Title: 40S ribosomal protein SA (LOC100282918) in Zea mays [K7VGZ6]

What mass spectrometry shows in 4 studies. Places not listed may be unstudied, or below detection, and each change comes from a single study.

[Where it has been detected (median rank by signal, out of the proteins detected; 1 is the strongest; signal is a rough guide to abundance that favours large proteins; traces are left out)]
  leaf; no. 98 of 1500 (1 study)
  leaf (Zea mays with Bipolaris maydis); no. 370 of 680 (1 study)
  embryo; no. 610 of 1700 (1 study)
  root; no. 560 of 990 (1 study)
  callus; no. 690 of 1400 (1 study)